**rab1a.S, RAB1A, member RAS oncogene family L homeolog, Xenopus laevis**

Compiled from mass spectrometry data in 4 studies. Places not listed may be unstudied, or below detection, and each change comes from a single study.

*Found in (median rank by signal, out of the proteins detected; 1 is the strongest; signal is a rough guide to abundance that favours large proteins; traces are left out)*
  animal cap blastomeres	no. 190 of 740 (1 study)
  oocytes	no. 1800 of 5100 (1 study)

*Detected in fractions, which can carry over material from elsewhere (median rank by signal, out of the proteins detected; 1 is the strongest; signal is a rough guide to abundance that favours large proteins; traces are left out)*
  egg extract, sucrose gradient fraction	no. 210 of 2000 (1 study)
  D11 blastomere, aspirated subcellular portion	no. 260 of 1200 (1 study)